PF3D7_1438500, Cleavage and polyadenylation specificity factor subunit 3, putative, Plasmodium falciparum

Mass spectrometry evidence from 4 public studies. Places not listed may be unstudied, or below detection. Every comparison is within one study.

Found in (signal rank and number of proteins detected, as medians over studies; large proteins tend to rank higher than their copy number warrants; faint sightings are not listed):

• cultured cells [#960 of 3800 (2 studies, 880 to 1000)]
• gametocytes [#1200 of 4300 (1 study)]
• asexual blood stage (Plasmodium falciparum with Homo sapiens) [#1800 of 5900 (1 study)]
• cultured cells (Plasmodium falciparum with Homo sapiens) [#1500 of 2500 (1 study)]